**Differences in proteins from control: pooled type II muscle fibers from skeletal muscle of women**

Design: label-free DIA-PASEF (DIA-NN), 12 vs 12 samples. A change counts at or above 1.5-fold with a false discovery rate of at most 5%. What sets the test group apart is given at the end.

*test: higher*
- S100A13 (Protein S100-A13)	2.5-fold, q=0.0006
- THY1 (Thy-1 membrane glycoprotein)	2.2-fold, q=0.002
- ALDH1B1 (Aldehyde dehydrogenase X, mitochondrial)	2-fold, q=0.0005
- S100A6 (Protein S100-A6)	2-fold, q=0.006
- DSP (Desmoplakin)	1.9-fold, q=0.04
- HSPB6 (Heat shock protein beta-6)	1.9-fold, q=0.0005
- S100A16 (Protein S100-A16)	1.9-fold, q=0.03
- NES (Nestin)	1.8-fold, q=0.02
- SERPINB9 (Serpin B9)	1.8-fold, q=0.02
- CTNNB1 (Catenin beta-1)	1.8-fold, q=0.04
- CASP3 (Caspase-3)	1.8-fold, q=0.009
- APOL2 (Apolipoprotein L2)	1.8-fold, q=0.04
- TUBB4A (Tubulin beta-4A chain)	1.8-fold, q=0.04
- COX11 (Cytochrome c oxidase assembly protein COX11, mitochondrial)	1.7-fold, q=0.04
- MYBPH (Myosin-binding protein H)	1.7-fold, q=0.05
- UCHL1 (Ubiquitin carboxyl-terminal hydrolase isozyme L1)	1.6-fold, q=0.02
- CES2 (Cocaine esterase)	1.6-fold, q=0.02
- CSRP3 (Cysteine and glycine-rich protein 3)	1.6-fold, q=0.006
- PROB1 (Proline-rich basic protein 1)	1.5-fold, q=0.005
- AKR1C2 (Aldo-keto reductase family 1 member C2)	1.5-fold, q=0.02
- PSME2 (Proteasome activator complex subunit 2)	1.5-fold, q=0.0006
- S100A4 (Protein S100-A4)	1.5-fold, q=0.03
- SERPINH1 (Serpin H1)	1.5-fold, q=0.02

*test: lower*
- ART3 (Ecto-ADP-ribosyltransferase 3)	2-fold, q=0.003
- GPX3 (Glutathione peroxidase 3)	1.6-fold, q=0.02
- H3-3A (Histone H3.3)	1.5-fold, q=0.04
- ERLIN2 (Erlin-2)	1.5-fold, q=0.009
- HACD1 (Very-long-chain (3R)-3-hydroxyacyl-CoA dehydratase 1)	1.5-fold, q=0.02

The comparison: 8 weeks of resistance training vs before training, type II fibers. Pooled fast-twitch type II fibers were isolated from skeletal muscle biopsies of healthy women before and after 8 weeks of resistance training, sampling the same women at both time points. Resistance training enlarges type II fibers and remodels their cytoskeleton and surrounding tissue.

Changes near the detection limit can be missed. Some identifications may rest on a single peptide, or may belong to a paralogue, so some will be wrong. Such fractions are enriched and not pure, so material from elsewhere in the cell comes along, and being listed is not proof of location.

Increases include the intermediate filament protein nestin, the junction proteins desmoplakin and beta-catenin, and MYBPH and CSRP3, which are linked to fiber remodeling, alongside S100 proteins, THY1 and SERPINH1. Some of these, such as THY1, S100A4 and SERPINH1, are typical of fibroblasts, so connective tissue attached to the fibers may contribute. The plasma antioxidant enzyme GPX3 and histone H3.3 are lower after training.